Whole-cell proteome of wild-type Pseudomonas putida PaW85 in mid-log phase on glucose and casamino acids (rows 1–229 of 2295)

Wild-type Pseudomonas putida PaW85, a strain isogenic to the widely used soil bacterium KT2440, was grown in M9 minimal medium with glucose and casamino acids and harvested in mid-logarithmic phase. Whole-cell protein was analysed by label-free LC-MS/MS, and proteins are ranked here by spectral counts. These cells served as the reference for strains lacking the tRNA pseudouridine synthases TruA or RluA, which modify uridines in the tRNA anticodon stem-loop.

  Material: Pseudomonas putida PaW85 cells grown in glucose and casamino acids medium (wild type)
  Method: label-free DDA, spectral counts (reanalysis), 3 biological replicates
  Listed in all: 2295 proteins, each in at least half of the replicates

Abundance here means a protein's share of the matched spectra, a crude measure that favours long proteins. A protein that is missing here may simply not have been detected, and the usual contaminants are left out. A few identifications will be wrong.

| rank | gene | protein | amount (ppm) |
| --- | --- | --- | --- |
| 1 | tuf | Elongation factor Tu | 14000 |
| 2 | fusA | Elongation factor G | 8900 |
| 3 | C1S65_19550 | 30S ribosomal protein S1 | 7700 |
| 4 | rpoB | DNA-directed RNA polymerase subunit beta | 6900 |
| 5 | groL | Chaperonin GroEL | 6800 |
| 6 | dnaK_1 | Chaperone protein DnaK | 5800 |
| 7 | rpoC | DNA-directed RNA polymerase subunit beta' | 5700 |
| 8 | rplI | Large ribosomal subunit protein bL9 | 4900 |
| 9 | rpsD | Small ribosomal subunit protein uS4 | 4400 |
| 10 | B8W72_17065 | Pyruvate dehydrogenase E1 component | 4300 |
| 11 | sucC | Succinate--CoA ligase | 4300 |
| 12 | rplF | Large ribosomal subunit protein uL6 | 4200 |
| 13 | pnp | Polyribonucleotide nucleotidyltransferase | 4100 |
| 14 | KF715C_ch54230 | Bifunctional protein PutA | 4000 |
| 15 | H0H12_22905 | Ribonucleoside-diphosphate reductase | 4000 |
| 16 | kdgA | 2-oxoglutarate dehydrogenase E1 component | 3900 |
| 17 | rplB | Large ribosomal subunit protein uL2 | 3900 |
| 18 | rplL | Large ribosomal subunit protein bL12 | 3800 |
| 19 | A3L25_008395 | OmpA family protein | 3700 |
| 20 | purL | Phosphoribosylformylglycinamidine synthase | 3700 |
| 21 | BGP82_17625 | Dihydrolipoyl dehydrogenase | 3600 |
| 22 | BL240_21580 | Outer membrane beta-barrel protein | 3600 |
| 23 | BL240_09110 | Aconitate hydratase B | 3500 |
| 24 | infB | Translation initiation factor IF-2 | 3500 |
| 25 | M8C81_04135 | Isocitrate dehydrogenase | 3500 |
| 26 | atpD | ATP synthase subunit beta | 3400 |
| 27 | carB | Carbamoyl phosphate synthase large chain | 3300 |
| 28 | tig | Trigger factor | 3200 |
| 29 | rplA | Large ribosomal subunit protein uL1 | 3100 |
| 30 | H0H12_08315 | Glyceraldehyde-3-phosphate dehydrogenase | 3100 |
| 31 | odhB | Dihydrolipoyllysine-residue succinyltransferase component of 2-oxoglutarate dehydrogenase complex | 3100 |
| 32 | rpoA | DNA-directed RNA polymerase subunit alpha | 3100 |
| 33 | E6B08_21040 | Succinate dehydrogenase flavoprotein subunit | 3000 |
| 34 | rplC | Large ribosomal subunit protein uL3 | 2900 |
| 35 | rplY | Large ribosomal subunit protein bL25 | 2900 |
| 36 | sucD | Succinate--CoA ligase | 2900 |
| 37 | JEU22_29300 | NAD-glutamate dehydrogenase | 2900 |
| 38 | rpsF | Small ribosomal subunit protein bS6 | 2800 |
| 39 | atpA | ATP synthase subunit alpha | 2800 |
| 40 | B8W72_27220 | Glutamine synthetase | 2700 |
| 41 | ID616_13540 | Acetolactate synthase | 2600 |
| 42 | BGP82_25580 | Succinate-semialdehyde dehydrogenase I | 2600 |
| 43 | guaA | GMP synthase [glutamine-hydrolyzing] | 2600 |
| 44 | rpsS | Small ribosomal subunit protein uS19 | 2600 |
| 45 | guaB | Inosine-5'-monophosphate dehydrogenase | 2500 |
| 46 | rng_1 | Ribonuclease E | 2500 |
| 47 | bipA | Large ribosomal subunit assembly factor BipA | 2500 |
| 48 | glyA2_1 | Serine hydroxymethyltransferase | 2500 |
| 49 | B8W72_06205 | Biotin carboxylase | 2500 |
| 50 | alaS | Alanine--tRNA ligase | 2400 |
| 51 | aspS | Aspartate--tRNA(Asp/Asn) ligase | 2400 |
| 52 | JEU22_17050 | Aminotransferase | 2300 |
| 53 | lysS | Lysine--tRNA ligase | 2300 |
| 54 | Q52079 | Flagellin | 2300 |
| 55 | PPUN14671_12690 | NADP-dependent malic enzyme | 2300 |
| 56 | ahcY | Adenosylhomocysteinase | 2300 |
| 57 | BGP82_04720 | Phosphoenolpyruvate synthase | 2300 |
| 58 | JEU22_27740 | Carbohydrate ABC transporter substrate-binding protein | 2300 |
| 59 | ID616_06885 | Glycosyltransferase | 2300 |
| 60 | BGP82_21935 | Fumarate hydratase class I | 2200 |
| 61 | EFK07_20240 | 5-aminovalerate aminotransferase DavT | 2200 |
| 62 | leuS | Leucine--tRNA ligase | 2200 |
| 63 | iscS | Cysteine desulfurase IscS | 2100 |
| 64 | BGP82_15855 | Adenylosuccinate lyase | 2100 |
| 65 | KF715C_ch3630 | Acetyltransferase component of pyruvate dehydrogenase complex | 2100 |
| 66 | gyrB | DNA gyrase subunit B | 2100 |
| 67 | mqo_3 | Probable malate:quinone oxidoreductase | 2100 |
| 68 | JEU22_20630 | Periplasmic chaperone PpiD | 2100 |
| 69 | clpB | Chaperone protein ClpB | 2100 |
| 70 | rplN | Large ribosomal subunit protein uL14 | 2000 |
| 71 | purA | Adenylosuccinate synthetase | 2000 |
| 72 | BGP82_17260 | NADH-quinone oxidoreductase | 2000 |
| 73 | rho | Transcription termination factor Rho | 2000 |
| 74 | cysN | Sulfate adenylyltransferase subunit 1 | 2000 |
| 75 | BGP82_21025 | Thioredoxin peroxidase | 2000 |
| 76 | ettA | Energy-dependent translational throttle protein EttA | 2000 |
| 77 | rplX | Large ribosomal subunit protein uL24 | 2000 |
| 78 | JEU22_11755 | OprD family porin | 2000 |
| 79 | PPTS312_45510 | Pyruvate kinase | 2000 |
| 80 | clpX | ATP-dependent Clp protease ATP-binding subunit ClpX | 1900 |
| 81 | rplE | Large ribosomal subunit protein uL5 | 1900 |
| 82 | lon-1 | Lon protease | 1900 |
| 83 | argG | Argininosuccinate synthase | 1900 |
| 84 | rplD | Large ribosomal subunit protein uL4 | 1900 |
| 85 | rpsJ | Small ribosomal subunit protein uS10 | 1900 |
| 86 | H0H12_23100 | Branched-chain amino acid ABC transporter substrate-binding protein | 1900 |
| 87 | H0H12_27685 | OprD family porin | 1900 |
| 88 | Q5EG45 | Glutamate synthase | 1900 |
| 89 | tkt | Transketolase | 1800 |
| 90 | purH | Bifunctional purine biosynthesis protein PurH | 1800 |
| 91 | prs | Ribose-phosphate pyrophosphokinase | 1800 |
| 92 | H0H12_24470 | ornithine decarboxylase | 1800 |
| 93 | rpsQ | Small ribosomal subunit protein uS17 | 1800 |
| 94 | JEU22_23920 | Glutamate/aspartate ABC transporter substrate-binding protein | 1800 |
| 95 | Q7BJS9 | D-2-hydroxyglutarate dehydrogenase | 1800 |
| 96 | B8W72_07130 | Citrate synthase | 1800 |
| 97 | KF715C_ch58640 | Pyruvate carboxylase | 1800 |
| 98 | atpG | ATP synthase gamma chain | 1800 |
| 99 | JEU22_09055 | Nitrite/sulfite reductase | 1700 |
| 100 | rpsM | Small ribosomal subunit protein uS13 | 1700 |
| 101 | pheT | Phenylalanine--tRNA ligase beta subunit | 1700 |
| 102 | gmd_2 | GDP-mannose 4,6-dehydratase | 1700 |
| 103 | mreB | Cell shape-determining protein MreB | 1700 |
| 104 | rpsB | Small ribosomal subunit protein uS2 | 1700 |
| 105 | serA | D-3-phosphoglycerate dehydrogenase | 1700 |
| 106 | rpsK | Small ribosomal subunit protein uS11 | 1700 |
| 107 | rplR | Large ribosomal subunit protein uL18 | 1600 |
| 108 | rpsL | Small ribosomal subunit protein uS12 | 1600 |
| 109 | JEU22_11810 | RNA-binding transcriptional accessory protein | 1600 |
| 110 | proS | Proline--tRNA ligase | 1600 |
| 111 | BGP82_09245 | oligopeptidase A | 1600 |
| 112 | gatB | Aspartyl/glutamyl-tRNA(Asn/Gln) amidotransferase subunit B | 1600 |
| 113 | BGP82_22940 | Chromosome partitioning protein ParA | 1600 |
| 114 | hslU | ATP-dependent protease ATPase subunit HslU | 1600 |
| 115 | P3W50_20150 | Saccharopine dehydrogenase family protein | 1600 |
| 116 | vacB | Ribonuclease R | 1600 |
| 117 | rpoD | RNA polymerase sigma factor RpoD | 1600 |
| 118 | argS | Arginine--tRNA ligase | 1600 |
| 119 | glnS | Glutamine--tRNA ligase | 1600 |
| 120 | rpsG | Small ribosomal subunit protein uS7 | 1600 |
| 121 | rplU | Large ribosomal subunit protein bL21 | 1600 |
| 122 | pyrG | CTP synthase | 1600 |
| 123 | rhlE_1 | ATP-dependent RNA helicase RhlE | 1600 |
| 124 | thiC | Phosphomethylpyrimidine synthase | 1500 |
| 125 | BGP82_19075 | DEAD/DEAH box helicase | 1500 |
| 126 | rpsE | Small ribosomal subunit protein uS5 | 1500 |
| 127 | H0H12_26960 | PrkA family serine protein kinase | 1500 |
| 128 | M8C81_18460 | Polyamine ABC transporter substrate-binding protein | 1500 |
| 129 | BGP82_11770 | Fructose-1,6-bisphosphate aldolase | 1500 |
| 130 | ilvC | Ketol-acid reductoisomerase (NADP(+)) | 1500 |
| 131 | JEU22_23580 | TolC family outer membrane protein | 1500 |
| 132 | rpsC | Small ribosomal subunit protein uS3 | 1500 |
| 133 | gltX | Glutamate--tRNA ligase | 1500 |
| 134 | ileS | Isoleucine--tRNA ligase | 1500 |
| 135 | ttg2G | UDP-N-acetylglucosamine 1-carboxyvinyltransferase | 1500 |
| 136 | hupN | Dipicolinate synthase | 1500 |
| 137 | ilvD_1 | Dihydroxy-acid dehydratase | 1400 |
| 138 | IR015_07795 | OprD family porin | 1400 |
| 139 | secA_1 | Protein translocase subunit SecA | 1400 |
| 140 | nusA | Transcription termination/antitermination protein NusA | 1400 |
| 141 | BGP84_18930 | Aspartate ammonia-lyase | 1400 |
| 142 | thrC | Threonine synthase | 1400 |
| 143 | fabV | Enoyl-[acyl-carrier-protein] reductase | 1400 |
| 144 | JEU22_25880 | serine-type D-Ala-D-Ala carboxypeptidase | 1400 |
| 145 | hutU | Urocanate hydratase | 1400 |
| 146 | EFK07_14020 | 3-methylmercaptopropionyl-CoA dehydrogenase | 1400 |
| 147 | htpG | Chaperone protein HtpG | 1400 |
| 148 | JEU22_31690 | Aspartokinase | 1400 |
| 149 | rpsH | Small ribosomal subunit protein uS8 | 1400 |
| 150 | ychF | Ribosome-binding ATPase YchF | 1400 |
| 151 | acs | Acetyl-coenzyme A synthetase | 1400 |
| 152 | BL240_19175 | 3-oxoacyl-[acyl-carrier-protein] synthase 1 | 1400 |
| 153 | JEU22_14930 | Carboxy terminal-processing peptidase | 1400 |
| 154 | BGP82_25510 | Cystine transporter subunit | 1300 |
| 155 | rapA_2 | RNA polymerase-associated protein RapA | 1300 |
| 156 | B8W72_05580 | Mannosyltransferase | 1300 |
| 157 | BGP82_11850 | Carbamoyltransferase | 1300 |
| 158 | tolB | Tol-Pal system protein TolB | 1300 |
| 159 | JEU22_13565 | endopeptidase La | 1300 |
| 160 | rplP | Large ribosomal subunit protein uL16 | 1300 |
| 161 | pepA | Cytosol aminopeptidase | 1300 |
| 162 | capB | Cold shock protein CapB | 1300 |
| 163 | hisS | Histidine--tRNA ligase | 1300 |
| 164 | B8W72_05600 | dTDP-glucose 4,6-dehydratase | 1300 |
| 165 | BGP82_03345 | Methionine synthase | 1300 |
| 166 | pckA | Phosphoenolpyruvate carboxykinase (ATP) | 1300 |
| 167 | BGP82_17640 | Succinate dehydrogenase iron-sulfur subunit | 1300 |
| 168 | valS | Valine--tRNA ligase | 1300 |
| 169 | PPTS312_22690 | aconitate hydratase | 1300 |
| 170 | BL240_28050 | Biotin carboxylase | 1300 |
| 171 | BGP82_04990 | Aminopeptidase N | 1300 |
| 172 | JEU22_12870 | Peptidase | 1300 |
| 173 | dnaJ | Chaperone protein DnaJ | 1300 |
| 174 | pgk_2 | Phosphoglycerate kinase | 1300 |
| 175 | ID616_06910 | Aldolase | 1300 |
| 176 | rpmA | Large ribosomal subunit protein bL27 | 1300 |
| 177 | A3L25_025105 | DNA binding protein | 1300 |
| 178 | rplO | Large ribosomal subunit protein uL15 | 1300 |
| 179 | hutH | Histidine ammonia-lyase | 1300 |
| 180 | H0H12_22550 | Uncharacterized protein | 1200 |
| 181 | cysD_2 | Sulfate adenylyltransferase subunit 2 | 1200 |
| 182 | JEU22_22015 | DUF1329 domain-containing protein | 1200 |
| 183 | H0H12_21935 | Pseudouridine synthase | 1200 |
| 184 | ftsA | Cell division protein FtsA | 1200 |
| 185 | JEU22_09675 | Aldehyde dehydrogenase | 1200 |
| 186 | BGP82_06745 | DNA polymerase III subunit alpha | 1200 |
| 187 | PPUN14671_41560 | Branched-chain-amino-acid aminotransferase | 1200 |
| 188 | glyS | Glycine--tRNA ligase beta subunit | 1200 |
| 189 | cspA2 | Cold shock protein A-2 | 1200 |
| 190 | H0H12_27575 | ABC transporter substrate-binding protein | 1200 |
| 191 | gatA | Glutamyl-tRNA(Gln) amidotransferase subunit A | 1200 |
| 192 | BGP82_29480 | Acetolactate synthase | 1200 |
| 193 | JEU22_29985 | Penicillin-binding protein activator | 1200 |
| 194 | BGP82_18845 | ABC transporter substrate-binding protein | 1200 |
| 195 | lepA | Elongation factor 4 | 1200 |
| 196 | bamA_1 | Outer membrane protein assembly factor BamA | 1200 |
| 197 | pheA | Bifunctional chorismate mutase/prephenate dehydratase | 1200 |
| 198 | pal | Peptidoglycan-associated lipoprotein | 1200 |
| 199 | deaD | ATP-dependent RNA helicase DeaD | 1200 |
| 200 | BGP82_21350 | Porin | 1200 |
| 201 | groEL | Chaperonin GroEL | 1200 |
| 202 | rplK | Large ribosomal subunit protein uL11 | 1200 |
| 203 | HB13667_08870 | NADH-quinone oxidoreductase subunit F | 1100 |
| 204 | JEU22_31575 | Methyl-accepting chemotaxis protein | 1100 |
| 205 | gyrA | DNA gyrase subunit A | 1100 |
| 206 | phhB | Putative pterin-4-alpha-carbinolamine dehydratase | 1100 |
| 207 | dnaN | Beta sliding clamp | 1100 |
| 208 | BGP82_19765 | Uncharacterized protein | 1100 |
| 209 | hflB | ATP-dependent zinc metalloprotease FtsH | 1100 |
| 210 | nusG | Transcription termination/antitermination protein NusG | 1100 |
| 211 | H0H12_09860 | Glutaminase-asparaginase | 1100 |
| 212 | tyrS2 | Tyrosine--tRNA ligase | 1100 |
| 213 | BL240_17215 | ATP-dependent Clp protease ATP-binding subunit ClpA | 1100 |
| 214 | hfq | RNA-binding protein Hfq | 1100 |
| 215 | rpmB | Large ribosomal subunit protein bL28 | 1100 |
| 216 | HB13667_24420 | Aminotransferase | 1100 |
| 217 | mqo-1 | Probable malate:quinone oxidoreductase | 1100 |
| 218 | prfC | Peptide chain release factor 3 | 1100 |
| 219 | yidC | Membrane protein insertase YidC | 1100 |
| 220 | gcvP-2 | Glycine dehydrogenase (decarboxylating) | 1100 |
| 221 | JEU22_15220 | GMC family oxidoreductase | 1100 |
| 222 | H0H12_24360 | ABC transporter substrate-binding protein | 1100 |
| 223 | JEU22_11925 | TonB-dependent siderophore receptor | 1000 |
| 224 | bioB | Biotin synthase | 1000 |
| 225 | H0H12_20770 | Electron transfer flavoprotein-ubiquinone oxidoreductase | 1000 |
| 226 | E6B08_29665 | Reactive intermediate/imine deaminase | 1000 |
| 227 | PPTS312_46530 | Amino acid ABC transporter substrate-binding protein | 1000 |
| 228 | H0H12_03715 | Bifunctional aminoglycoside phosphotransferase/ATP-binding protein | 1000 |
| 229 | argH1 | Argininosuccinate lyase | 1000 |

The translation and transcription machinery dominates the top of the list: elongation factors Tu and G, ribosomal protein S1 and many other ribosomal proteins, RNA polymerase subunits, and the chaperones GroEL, DnaK and trigger factor, as expected for rapidly growing cells. Central carbon metabolism is also prominent, including pyruvate dehydrogenase, 2-oxoglutarate dehydrogenase, succinyl-CoA ligase, aconitase, isocitrate dehydrogenase and succinate dehydrogenase of the TCA cycle. Values are each protein's share of the sample's spectral counts, not absolute amounts. Some gene symbols come from the annotations of related P. putida genomes rather than the KT2440 locus names.